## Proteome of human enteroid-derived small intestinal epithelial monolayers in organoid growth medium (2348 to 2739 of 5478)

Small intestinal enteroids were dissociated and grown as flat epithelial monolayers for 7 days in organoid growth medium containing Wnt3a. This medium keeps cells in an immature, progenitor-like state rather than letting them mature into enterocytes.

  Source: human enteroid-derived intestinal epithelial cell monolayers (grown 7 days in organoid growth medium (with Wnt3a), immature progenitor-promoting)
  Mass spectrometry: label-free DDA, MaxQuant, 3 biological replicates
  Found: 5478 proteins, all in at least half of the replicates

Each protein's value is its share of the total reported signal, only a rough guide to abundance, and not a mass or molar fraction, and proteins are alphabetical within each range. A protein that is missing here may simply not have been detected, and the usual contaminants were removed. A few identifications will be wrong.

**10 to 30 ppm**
AAAS (Aladin) [Q9NRG9]; AAGAB (Alpha- and gamma-adaptin-binding protein p34) [Q6PD74]; AAK1 (AP2-associated protein kinase 1) [Q2M2I8]; ACBD5 (Acyl-CoA-binding domain-containing protein 5) [Q5T8D3]; ADPGK (ADP-dependent glucokinase) [Q9BRR6]; AFG2A (ATPase family gene 2 protein homolog A) [Q8NB90]; AGPAT1 (1-acyl-sn-glycerol-3-phosphate acyltransferase alpha) [Q99943]; AKAP8L (A-kinase anchor protein 8-like) [Q9ULX6]; ALCAM (CD166 antigen) [Q13740]; ALDH1L1 (Cytosolic 10-formyltetrahydrofolate dehydrogenase) [O75891]; ALG11 (GDP-Man:Man(3)GlcNAc(2)-PP-Dol alpha-1,2-mannosyltransferase) [Q2TAA5]; ALOX5 (Polyunsaturated fatty acid 5-lipoxygenase) [P09917]; AMPD2 (AMP deaminase 2) [Q01433]; ANK3 (Ankyrin-3) [Q12955]; ANKRD11 (Ankyrin repeat domain-containing protein 11) [Q6UB99]; ANKRD13A (Ankyrin repeat domain-containing protein 13A) [Q8IZ07]; ANKRD22 (Ankyrin repeat domain-containing protein 22) [Q5VYY1]; ANO6 (Anoctamin-6) [Q4KMQ2]; AP3S1 (AP-3 complex subunit sigma-1) [Q92572]; ARFGAP3 (ADP-ribosylation factor GTPase-activating protein 3) [Q9NP61]; ARFGEF1 (Brefeldin A-inhibited guanine nucleotide-exchange protein 1) [Q9Y6D6]; ARHGAP5 (Rho GTPase-activating protein 5) [Q13017]; ARID5B (AT-rich interactive domain-containing protein 5B) [Q14865]; ARMC1 (Armadillo repeat-containing protein 1) [Q9NVT9]; ARMC10 (Armadillo repeat-containing protein 10) [Q8N2F6]; ARMH3 (Armadillo-like helical domain-containing protein 3) [Q5T2E6].
ATAD1 (Outer mitochondrial transmembrane helix translocase) [Q8NBU5]; ATG9A (Autophagy-related protein 9A) [Q7Z3C6]; ATP1B3 (Sodium/potassium-transporting ATPase subunit beta-3) [P54709]; ATP2C1 (Calcium-transporting ATPase type 2C member 1) [P98194]; ATXN2L (Ataxin-2-like protein) [Q8WWM7]; AUH (Methylglutaconyl-CoA hydratase, mitochondrial) [Q13825]; AUP1 (Lipid droplet-regulating VLDL assembly factor AUP1) [Q9Y679]; B3GALT5 (Beta-1,3-galactosyltransferase 5) [Q9Y2C3]; BCKDHA (2-oxoisovalerate dehydrogenase subunit alpha, mitochondrial) [P12694]; BCL2L13 (Bcl-2-like protein 13) [Q9BXK5]; BCS1L (Mitochondrial chaperone BCS1) [Q9Y276]; BIN3 (Bridging integrator 3) [Q9NQY0]; BLOC1S1 (Biogenesis of lysosome-related organelles complex 1 subunit 1) [P78537]; BRIX1 (Ribosome biogenesis protein BRX1 homolog) [Q8TDN6]; C11orf54 (Ester hydrolase C11orf54) [Q9H0W9]; C17orf75 (Protein Njmu-R1) [Q9HAS0]; C4A (Complement C4-A) [P0C0L4]; C8orf33 (UPF0488 protein C8orf33) [Q9H7E9]; CANT1 (Soluble calcium-activated nucleotidase 1) [Q8WVQ1]; CASP8 (Caspase-8) [Q14790]; CAVIN1 (Caveolae-associated protein 1) [Q6NZI2]; CBX1 (Chromobox protein homolog 1) [P83916]; CC2D1A (Coiled-coil and C2 domain-containing protein 1A) [Q6P1N0]; CCDC51 (Mitochondrial potassium channel) [Q96ER9]; CD151 (CD151 antigen) [P48509]; CD55 (Complement decay-accelerating factor) [P08174].
CDC42BPA (Serine/threonine-protein kinase MRCK alpha) [Q5VT25]; CDC5L (Cell division cycle 5-like protein) [Q99459]; CDKN2AIP (CDKN2A-interacting protein) [Q9NXV6]; CDS2 (Phosphatidate cytidylyltransferase 2) [O95674]; CEBPZ (CCAAT/enhancer-binding protein zeta) [Q03701]; CETN2 (Centrin-2) [P41208]; CHDH (Choline dehydrogenase, mitochondrial) [Q8NE62]; CHMP2A (Charged multivesicular body protein 2a) [O43633]; CIAO1 (Probable cytosolic iron-sulfur protein assembly protein CIAO1) [O76071]; CISD1 (CDGSH iron-sulfur domain-containing protein 1) [Q9NZ45]; CLASP2 (CLIP-associating protein 2) [O75122]; CLDN3 (Claudin-3) [O15551]; CLPB (Mitochondrial disaggregase) [Q9H078]; CLPP (ATP-dependent Clp protease proteolytic subunit, mitochondrial) [Q16740]; CLUH (Clustered mitochondria protein homolog) [A0A494C0R8]; COA3 (Cytochrome c oxidase assembly factor 3 homolog, mitochondrial) [Q9Y2R0]; COPS7B (COP9 signalosome complex subunit 7b) [Q9H9Q2]; COX15 (Heme A synthase COX15) [Q7KZN9]; COX6C (Cytochrome c oxidase subunit 6C) [P09669]; CPD (Carboxypeptidase D) [O75976]; CPSF2 (Cleavage and polyadenylation specificity factor subunit 2) [Q9P2I0]; CRAT (Carnitine O-acetyltransferase) [P43155]; CRYBG1 (Beta/gamma crystallin domain-containing protein 1) [Q9Y4K1]; CSNK1D (Casein kinase I isoform delta) [P48730]; CSNK2A2 (Casein kinase II subunit alpha') [P19784]; CSTF2 (Cleavage stimulation factor subunit 2) [P33240].
CTBS (Di-N-acetylchitobiase) [Q01459]; CTNNBL1 (Beta-catenin-like protein 1) [Q8WYA6]; CYFIP2 (Cytoplasmic FMR1-interacting protein 2) [Q96F07]; CYP20A1 (Cytochrome P450 20A1) [Q6UW02]; CYP3A5 (Cytochrome P450 3A5) [P20815]; DAG1 (Dystroglycan 1) [Q14118]; DCTD (Deoxycytidylate deaminase) [P32321]; DCTPP1 (dCTP pyrophosphatase 1) [Q9H773]; DDX23 (Probable ATP-dependent RNA helicase DDX23) [Q9BUQ8]; DEGS2 (Sphingolipid delta(4)-desaturase/C4-monooxygenase DES2) [Q6QHC5]; DHRS4 (Dehydrogenase/reductase SDR family member 4) [Q9BTZ2]; DHRS7B (Dehydrogenase/reductase SDR family member 7B) [Q6IAN0]; DHX29 (ATP-dependent RNA helicase DHX29) [Q7Z478]; DNAAF5 (Dynein axonemal assembly factor 5) [Q86Y56]; DNAJC11 (DnaJ homolog subfamily C member 11) [Q9NVH1]; DNM1 (Dynamin-1) [Q05193]; DOCK6 (Dedicator of cytokinesis protein 6) [Q96HP0]; DPP9 (Dipeptidyl peptidase 9) [Q86TI2]; DRAP1 (Dr1-associated corepressor) [Q14919]; DRG2 (Developmentally-regulated GTP-binding protein 2) [P55039]; DTX3L (E3 ubiquitin-protein ligase DTX3L) [Q8TDB6]; DUOX2 (Dual oxidase 2) [Q9NRD8]; DYNLT3 (Dynein light chain Tctex-type 3) [P51808]; EGLN1 (Egl nine homolog 1) [Q9GZT9]; EHBP1L1 (EH domain-binding protein 1-like protein 1) [Q8N3D4]; EIF2B1 (Translation initiation factor eIF2B subunit alpha) [Q14232].
EIF2B2 (Translation initiation factor eIF2B subunit beta) [P49770]; EIF2B3 (Translation initiation factor eIF2B subunit gamma) [Q9NR50]; EMC3 (ER membrane protein complex subunit 3) [Q9P0I2]; EPS15 (Epidermal growth factor receptor substrate 15) [P42566]; EPS8L1 (Epidermal growth factor receptor kinase substrate 8-like protein 1) [Q8TE68]; ERGIC3 (Endoplasmic reticulum-Golgi intermediate compartment protein 3) [Q9Y282]; EXOC3 (Exocyst complex component 3) [O60645]; EXOC5 (Exocyst complex component 5) [O00471]; F3 (Tissue factor) [P13726]; F8A1 (40-kDa huntingtin-associated protein) [P23610]; FA2H (Fatty acid 2-hydroxylase) [Q7L5A8]; FAHD2A (Oxaloacetate tautomerase FAHD2A, mitochondrial) [Q96GK7]; FAM3B (Protein FAM3B) [P58499]; FARP1 (FERM, ARHGEF and pleckstrin domain-containing protein 1) [Q9Y4F1]; FARP2 (FERM, ARHGEF and pleckstrin domain-containing protein 2) [O94887]; FASTKD5 (FAST kinase domain-containing protein 5, mitochondrial) [Q7L8L6]; FBXO22 (F-box only protein 22) [Q8NEZ5]; FCHO2 (F-BAR domain only protein 2) [Q0JRZ9]; FHIP1B (FHF complex subunit HOOK-interacting protein 1B) [Q8N612]; FMR1 (Fragile X messenger ribonucleoprotein 1) [Q06787]; FNBP1 (Formin-binding protein 1) [Q96RU3]; FPGT (Fucose-1-phosphate guanylyltransferase) [O14772]; FYCO1 (FYVE and coiled-coil domain-containing protein 1) [Q9BQS8]; GALC (Galactocerebrosidase) [P54803]; GALK2 (N-acetylgalactosamine kinase) [Q01415]; GALNT12 (Polypeptide N-acetylgalactosaminyltransferase 12) [Q8IXK2].
GALNT5 (Polypeptide N-acetylgalactosaminyltransferase 5) [Q7Z7M9]; GALT (Galactose-1-phosphate uridylyltransferase) [P07902]; GCSH (Glycine cleavage system H protein, mitochondrial) [P23434]; GEMIN5 (Gem-associated protein 5) [Q8TEQ6]; GGACT (Gamma-glutamylaminecyclotransferase) [Q9BVM4]; GNE (Bifunctional UDP-N-acetylglucosamine 2-epimerase/N-acetylmannosamine kinase) [Q9Y223]; GNL1 (Guanine nucleotide-binding protein-like 1) [P36915]; GOLGA3 (Golgin subfamily A member 3) [Q08378]; GOLPH3L (Golgi phosphoprotein 3-like) [Q9H4A5]; GOSR1 (Golgi SNAP receptor complex member 1) [O95249]; GPA33 (Cell surface A33 antigen) [Q99795]; GRWD1 (Glutamate-rich WD repeat-containing protein 1) [Q9BQ67]; H1-10 (Histone H1.10) [Q92522]; HAT1 (Histone acetyltransferase type B catalytic subunit) [O14929]; HBS1L (HBS1-like protein) [Q9Y450]; HECTD3 (E3 ubiquitin-protein ligase HECTD3) [Q5T447]; HNMT (Histamine N-methyltransferase) [P50135]; HNRNPLL (Heterogeneous nuclear ribonucleoprotein L-like) [Q8WVV9]; HOOK1 (Protein Hook homolog 1) [Q9UJC3]; HOOK2 (Protein Hook homolog 2) [Q96ED9]; HSD17B7 (3-keto-steroid reductase/17-beta-hydroxysteroid dehydrogenase 7) [P56937]; INTS3 (Integrator complex subunit 3) [Q68E01]; IRF6 (Interferon regulatory factor 6) [O14896]; ITGAV (Integrin alpha-V) [P06756]; ITPK1 (Inositol-tetrakisphosphate 1-kinase) [Q13572]; ITPRID2 (Protein ITPRID2) [P28290].
JPT1 (Jupiter microtubule associated homolog 1) [Q9UK76]; KDM1A (Lysine-specific histone demethylase 1A) [O60341]; KDM3B (Lysine-specific demethylase 3B) [Q7LBC6]; LACTB (Serine beta-lactamase-like protein LACTB, mitochondrial) [P83111]; LANCL1 (Glutathione S-transferase LANCL1) [O43813]; LARP7 (La-related protein 7) [Q4G0J3]; LARS2 (Leucine--tRNA ligase, mitochondrial) [Q15031]; LEMD2 (LEM domain-containing protein 2) [Q8NC56]; LMF1 (Lipase maturation factor 1) [Q96S06]; LRCH4 (Leucine-rich repeat and calponin homology domain-containing protein 4) [O75427]; LSM6 (U6 snRNA-associated Sm-like protein LSm6) [P62312]; MAL2 (Protein MAL2) [Q969L2]; MANBA (Beta-mannosidase) [O00462]; MAOA (Amine oxidase [flavin-containing] A) [P21397]; MARK2 (Serine/threonine-protein kinase MARK2) [Q7KZI7]; MCM3 (DNA replication licensing factor MCM3) [P25205]; MCM5 (DNA replication licensing factor MCM5) [P33992]; MCM6 (DNA replication licensing factor MCM6) [Q14566]; MCM7 (DNA replication licensing factor MCM7) [P33993]; MECR (Enoyl-[acyl-carrier-protein] reductase, mitochondrial) [Q9BV79]; MET (Hepatocyte growth factor receptor) [P08581]; MFF (Mitochondrial fission factor) [Q9GZY8]; MGST1 (Microsomal glutathione S-transferase 1) [P10620]; MICAL2 ([F-actin]-monooxygenase MICAL2) [O94851]; MICU1 (Calcium uptake protein 1, mitochondrial) [Q9BPX6]; MICU2 (Calcium uptake protein 2, mitochondrial) [Q8IYU8].
MIPEP (Mitochondrial intermediate peptidase) [Q99797]; MON2 (Protein MON2 homolog) [Q7Z3U7]; MPRIP (Myosin phosphatase Rho-interacting protein) [Q6WCQ1]; MRE11 (Double-strand break repair protein MRE11) [P49959]; MRPL21 (Large ribosomal subunit protein bL21m) [Q7Z2W9]; MRPL37 (Large ribosomal subunit protein mL37) [Q9BZE1]; MRPL49 (Large ribosomal subunit protein mL49) [Q13405]; MRPL9 (Large ribosomal subunit protein bL9m) [Q9BYD2]; MRPS34 (Small ribosomal subunit protein mS34) [P82930]; MRPS35 (Small ribosomal subunit protein mS35) [P82673]; MRPS9 (Small ribosomal subunit protein uS9m) [P82933]; MRRF (Ribosome-recycling factor, mitochondrial) [Q96E11]; MSI2 (RNA-binding protein Musashi homolog 2) [Q96DH6]; MSLN (Mesothelin) [Q13421]; MT-ND1 (NADH-ubiquinone oxidoreductase chain 1) [P03886]; MT-ND5 (NADH-ubiquinone oxidoreductase chain 5) [P03915]; MTHFD1L (Monofunctional C1-tetrahydrofolate synthase, mitochondrial) [Q6UB35]; MTPN (Myotrophin) [P58546]; NAA25 (N-alpha-acetyltransferase 25, NatB auxiliary subunit) [Q14CX7]; NAT2 (Arylamine N-acetyltransferase 2) [P11245]; NBEAL1 (Neurobeachin like 1) [A0A804HKS6]; NCKIPSD (NCK-interacting protein with SH3 domain) [Q9NZQ3]; NDRG2 (Protein NDRG2) [Q9UN36]; NDUFA11 (NADH dehydrogenase [ubiquinone] 1 alpha subcomplex subunit 11) [Q86Y39]; NDUFA3 (NADH dehydrogenase [ubiquinone] 1 alpha subcomplex subunit 3) [O95167]; NDUFAB1 (Acyl carrier protein, mitochondrial) [O14561].
NDUFS4 (NADH dehydrogenase [ubiquinone] iron-sulfur protein 4, mitochondrial) [O43181]; NDUFS5 (NADH dehydrogenase [ubiquinone] iron-sulfur protein 5) [O43920]; NEDD8-MDP1 (Magnesium-dependent phosphatase 1) [E9PL57]; NEK7 (Serine/threonine-protein kinase Nek7) [Q8TDX7]; NF1 (Neurofibromin) [P21359]; NGEF (Ephexin-1) [Q8N5V2]; NHSL3 (NHS-like protein 3) [Q9P206]; NIBAN1 (Protein Niban 1) [Q9BZQ8]; NIF3L1 (NIF3-like protein 1) [Q9GZT8]; NMD3 (60S ribosomal export protein NMD3) [Q96D46]; NOL6 (Nucleolar protein 6) [Q9H6R4]; NOP2 (28S rRNA (cytosine(4447)-C(5))-methyltransferase) [P46087]; NRBP1 (Nuclear receptor-binding protein) [Q9UHY1]; NT5C3A (Cytosolic 5'-nucleotidase 3A) [Q9H0P0]; NUP153 (Nuclear pore complex protein Nup153) [P49790]; NUP50 (Nuclear pore complex protein Nup50) [Q9UKX7]; NUP85 (Nuclear pore complex protein Nup85) [Q9BW27]; NUP98 (Nuclear pore complex protein Nup98-Nup96) [P52948]; OGT (UDP-N-acetylglucosamine--peptide N-acetylglucosaminyltransferase 110 kDa subunit) [O15294]; OPTN (Optineurin) [Q96CV9]; OSBPL1A (Oxysterol-binding protein-related protein 1) [Q9BXW6]; OSBPL2 (Oxysterol-binding protein-related protein 2) [Q9H1P3]; OSBPL8 (Oxysterol-binding protein-related protein 8) [Q9BZF1]; OSGEP (tRNA N6-adenosine threonylcarbamoyltransferase) [Q9NPF4]; OVCA2 (Esterase OVCA2) [Q8WZ82]; OXSM (3-oxoacyl-[acyl-carrier-protein] synthase, mitochondrial) [Q9NWU1].
P3H1 (Prolyl 3-hydroxylase 1) [Q32P28]; PABPC4 (Polyadenylate-binding protein 4) [Q13310]; PADI2 (Protein-arginine deiminase type-2) [Q9Y2J8]; PAM (Peptidyl-glycine alpha-amidating monooxygenase) [P19021]; PANK4 (4'-phosphopantetheine phosphatase) [Q9NVE7]; PAPSS1 (Bifunctional 3'-phosphoadenosine 5'-phosphosulfate synthase 1) [O43252]; PARD6B (Partitioning defective 6 homolog beta) [Q9BYG5]; PARP9 (Protein mono-ADP-ribosyltransferase PARP9) [Q8IXQ6]; PDHX (Pyruvate dehydrogenase protein X component, mitochondrial) [O00330]; PDPK1/PDPK2P (3-phosphoinositide-dependent protein kinase 1) [O15530]; PDS5A (Sister chromatid cohesion protein PDS5 homolog A) [Q29RF7]; PEF1 (Peflin) [Q9UBV8]; PEX3 (Peroxisomal biogenesis factor 3) [P56589]; PFDN1 (Prefoldin subunit 1) [O60925]; PGM2L1 (Glucose 1,6-bisphosphate synthase) [Q6PCE3]; PHKA2 (Phosphorylase b kinase regulatory subunit alpha, liver isoform) [P46019]; PIK3CB (Phosphatidylinositol 4,5-bisphosphate 3-kinase catalytic subunit beta isoform) [P42338]; PIR (Pirin) [O00625]; PKP4 (Plakophilin-4) [Q99569]; PLPP2 (Phospholipid phosphatase 2) [O43688]; PNPLA2 (Patatin-like phospholipase domain-containing protein 2) [Q96AD5]; POFUT2 (GDP-fucose protein O-fucosyltransferase 2) [Q9Y2G5]; POLDIP2 (Polymerase delta-interacting protein 2) [Q9Y2S7]; PPIC (Peptidyl-prolyl cis-trans isomerase C) [P45877]; PPID (Peptidyl-prolyl cis-trans isomerase D) [Q08752]; PPP1R13L (RelA-associated inhibitor) [Q8WUF5].
PPP1R1B (Protein phosphatase 1 regulatory subunit 1B) [Q9UD71]; PPP2R5E (Serine/threonine-protein phosphatase 2A 56 kDa regulatory subunit epsilon isoform) [Q16537]; PPT1 (Palmitoyl-protein thioesterase 1) [P50897]; PRKAR1A (cAMP-dependent protein kinase type I-alpha regulatory subunit) [P10644]; PRKCA (Protein kinase C alpha type) [P17252]; PRP4K (Serine/threonine-protein kinase PRP4 homolog) [Q13523]; PRPF6 (Pre-mRNA-processing factor 6) [O94906]; PRPS1 (Ribose-phosphate pyrophosphokinase 1) [P60891]; PRRC2C (Protein PRRC2C) [Q9Y520]; PSMD10 (26S proteasome non-ATPase regulatory subunit 10) [O75832]; PTER (N-acetyltaurine hydrolase) [Q96BW5]; PTGFRN (Prostaglandin F2 receptor negative regulator) [Q9P2B2]; PTK2 (Focal adhesion kinase 1) [Q05397]; PTPN12 (Tyrosine-protein phosphatase non-receptor type 12) [Q05209]; PTPN23 (Tyrosine-protein phosphatase non-receptor type 23) [Q9H3S7]; PTRH1 (Peptidyl-tRNA hydrolase) [Q86Y79]; PUM1 (Pumilio homolog 1) [Q14671]; PUM3 (Pumilio homolog 3) [Q15397]; PURB (Transcriptional regulator protein Pur-beta) [Q96QR8]; QPCTL (Glutaminyl-peptide cyclotransferase-like protein) [Q9NXS2]; RAB15 (Ras-related protein Rab-15) [P59190]; RAB25 (Ras-related protein Rab-25) [P57735]; RAB5A (Ras-related protein Rab-5A) [P20339]; RABL6 (Rab-like protein 6) [Q3YEC7]; RAC2 (Ras-related C3 botulinum toxin substrate 2) [P15153]; RAD21 (Double-strand-break repair protein rad21 homolog) [O60216].
RAE1 (mRNA export factor RAE1) [P78406]; RALGAPA2 (Ral GTPase-activating protein subunit alpha-2) [Q2PPJ7]; RELA (Transcription factor p65) [Q04206]; RETREG3 (Reticulophagy regulator 3) [Q86VR2]; REXO2 (Oligoribonuclease, mitochondrial) [Q9Y3B8]; RHBDD2 (Rhomboid domain-containing protein 2) [Q6NTF9]; RHOF (Rho-related GTP-binding protein RhoF) [Q9HBH0]; RIC8A (Chaperone Ric-8A) [Q9NPQ8]; RIMOC1 (RAB7A-interacting MON1-CCZ1 complex subunit 1) [A6NDU8]; RNASET2 (Ribonuclease T2) [O00584]; RPL34 (Large ribosomal subunit protein eL34) [P49207]; RPL37A (Large ribosomal subunit protein eL43) [P61513]; RPL7L1 (Ribosomal protein uL30-like) [Q6DKI1]; RPS6KA3 (Ribosomal protein S6 kinase alpha-3) [P51812]; RUFY1 (RUN and FYVE domain-containing protein 1) [Q96T51]; SACM1L (Phosphatidylinositol-3-phosphatase SAC1) [Q9NTJ5]; SARNP (SAP domain-containing ribonucleoprotein) [P82979]; SARS2 (Serine--tRNA ligase, mitochondrial) [Q9NP81]; SCOC (Short coiled-coil protein) [Q9UIL1]; SCRN2 (Secernin-2) [Q96FV2]; SDCBP2 (Syntenin-2) [Q9H190]; SDSL (Serine dehydratase-like) [Q96GA7]; SEC11A (Signal peptidase complex catalytic subunit SEC11A) [P67812]; SEC24D (Protein transport protein Sec24D) [O94855]; SELENOT (Thioredoxin reductase-like selenoprotein T) [P62341]; SEMA3B (Semaphorin-3B) [Q13214].
SERPINB8 (Serpin B8) [P50452]; SF3B6 (Splicing factor 3B subunit 6) [Q9Y3B4]; SGTA (Small glutamine-rich tetratricopeptide repeat-containing protein alpha) [O43765]; SH2D4A (SH2 domain-containing protein 4A) [Q9H788]; SHOC2 (Leucine-rich repeat protein SHOC-2) [Q9UQ13]; SHPK (Sedoheptulokinase) [Q9UHJ6]; SHROOM3 (Protein Shroom3) [Q8TF72]; SIGMAR1 (Sigma non-opioid intracellular receptor 1) [Q99720]; SIN3A (Paired amphipathic helix protein Sin3a) [Q96ST3]; SLC27A3 (Long-chain fatty acid transport protein 3) [Q5K4L6]; SLC44A1 (Choline transporter-like protein 1) [Q8WWI5]; SLMAP (Sarcolemmal membrane-associated protein) [Q14BN4]; SMARCA4 (SWI/SNF-related matrix-associated actin-dependent regulator of chromatin subfamily A member 4) [P51532]; SMPDL3B (Acid sphingomyelinase-like phosphodiesterase 3b) [Q92485]; SNRPB2 (U2 small nuclear ribonucleoprotein B'') [P08579]; SNW1 (SNW domain-containing protein 1) [Q13573]; SNX3 (Sorting nexin-3) [O60493]; SPRYD4 (SPRY domain-containing protein 4) [Q8WW59]; SRP9 (Signal recognition particle 9 kDa protein) [P49458]; SRR (Serine racemase) [Q9GZT4]; SRSF4 (Serine/arginine-rich splicing factor 4) [Q08170]; SRSF5 (Serine/arginine-rich splicing factor 5) [Q13243]; SSH3 (Protein phosphatase Slingshot homolog 3) [Q8TE77]; SSR3 (Translocon-associated protein subunit gamma) [Q9UNL2]; STBD1 (Starch-binding domain-containing protein 1) [O95210]; STK10 (Serine/threonine-protein kinase 10) [O94804].
STRN (Striatin) [O43815]; STX6 (Syntaxin-6) [O43752]; SYNE1 (Nesprin-1) [Q8NF91]; SYNJ2BP-COX16 (Cytochrome c oxidase assembly protein COX16 homolog, mitochondrial) [A0A087WYV9]; TBC1D5 (TBC1 domain family member 5) [Q92609]; TBC1D8B (TBC1 domain family member 8B) [Q0IIM8]; TESC (Calcineurin B homologous protein 3) [Q96BS2]; TEX10 (Testis-expressed protein 10) [Q9NXF1]; TFAM (Transcription factor A, mitochondrial) [Q00059]; TFCP2 (Alpha-globin transcription factor CP2) [Q12800]; THOC5 (THO complex subunit 5) [Q13769]; THYN1 (Thymocyte nuclear protein 1) [Q9P016]; TIPRL (TIP41-like protein) [O75663]; TLN2 (Talin-2) [Q9Y4G6]; TM9SF1 (Transmembrane 9 superfamily member 1) [O15321]; TMCC1 (Transmembrane and coiled-coil domains protein 1) [O94876]; TMCO1 (Calcium load-activated calcium channel) [Q9UM00]; TMED3 (Transmembrane emp24 domain-containing protein 3) [Q9Y3Q3]; TMEM214 (Transmembrane protein 214) [Q6NUQ4]; TMEM245 (Transmembrane protein 245) [Q9H330]; TMEM256 (Transmembrane protein 256) [Q8N2U0]; TMEM259 (Membralin) [Q4ZIN3]; TMEM33 (Transmembrane protein 33) [P57088]; TOMM34 (Mitochondrial import receptor subunit TOM34) [Q15785]; TPD52L1 (Tumor protein D53) [Q16890]; TRAPPC3 (Trafficking protein particle complex subunit 3) [O43617].
TRAPPC6B (Trafficking protein particle complex subunit 6B) [Q86SZ2]; TRMT10C (tRNA methyltransferase 10 homolog C) [Q7L0Y3]; TSR1 (Pre-rRNA-processing protein TSR1 homolog) [Q2NL82]; TTC19 (Tetratricopeptide repeat protein 19, mitochondrial) [Q6DKK2]; TUBGCP3 (Gamma-tubulin complex component 3) [Q96CW5]; TXNIP (Thioredoxin-interacting protein) [Q9H3M7]; UBE2D1 (Ubiquitin-conjugating enzyme E2 D1) [P51668]; UBE2M (NEDD8-conjugating enzyme Ubc12) [P61081]; UBR5 (E3 ubiquitin-protein ligase UBR5) [O95071]; UFC1 (Ubiquitin-fold modifier-conjugating enzyme 1) [Q9Y3C8]; UFSP2 (Ufm1-specific protease 2) [Q9NUQ7]; URGCP (Up-regulator of cell proliferation) [Q8TCY9]; USP10 (Ubiquitin carboxyl-terminal hydrolase 10) [Q14694]; USP4 (Ubiquitin carboxyl-terminal hydrolase 4) [Q13107]; UTP3 (Something about silencing protein 10) [Q9NQZ2]; VIRMA (Protein virilizer homolog) [Q69YN4]; VPS18 (Vacuolar protein sorting-associated protein 18 homolog) [Q9P253]; VPS33A (Vacuolar protein sorting-associated protein 33A) [Q96AX1]; VPS45 (Vacuolar protein sorting-associated protein 45) [Q9NRW7]; WARS2 (Tryptophan--tRNA ligase, mitochondrial) [Q9UGM6]; WBP11 (WW domain-binding protein 11) [Q9Y2W2]; WDR12 (Ribosome biogenesis protein WDR12) [Q9GZL7]; WDR18 (WD repeat-containing protein 18) [Q9BV38]; WDR45B (WD repeat domain phosphoinositide-interacting protein 3) [Q5MNZ6]; WNK3 (Serine/threonine-protein kinase WNK3) [Q9BYP7]; YAP1 (Transcriptional coactivator YAP1) [P46937].
YKT6 (Synaptobrevin homolog YKT6) [O15498]; ZNF207 (BUB3-interacting and GLEBS motif-containing protein ZNF207) [O43670].